LLGL scribble cell polarity complex component 2 (LLGL2), Gallus gallus [E1C296]

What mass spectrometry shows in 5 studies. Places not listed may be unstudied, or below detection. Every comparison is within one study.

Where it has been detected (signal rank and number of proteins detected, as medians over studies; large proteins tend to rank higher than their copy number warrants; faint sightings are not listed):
• liver: #2600 of 5300 (1 study)
• bursa of Fabricius (Gallus gallus with Reticuloendotheliosis virus): #3000 of 5600 (1 study)
• midbrain: #3200 of 5800 (1 study)
• brain: #4000 of 6300 (1 study)

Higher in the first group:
• day 6 vs day 1 of chondrogenic culture — chondrogenic micromass cultures from chicken embryonic limb bud chondroprogenitor cells — 1.7x (n=3)